# CT22687, FI17111p1 in Drosophila melanogaster

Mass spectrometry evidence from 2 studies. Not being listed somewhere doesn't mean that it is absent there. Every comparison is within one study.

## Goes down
- P. entomophila infection (6 h) vs uninfected [dissected guts of adult male Drosophila melanogaster]: 2.8-fold (n=5)
- P. entomophila infection (16 h) vs uninfected [dissected guts of adult male Drosophila melanogaster]: 4.6-fold (n=5)
- P. entomophila infection (16 h) vs uninfected [dissected guts of adult female Drosophila melanogaster]: 7.1-fold (n=5)
- Lsp2 knockdown vs control [Drosophila melanogaster prepupae]: 1.8-fold (n=6)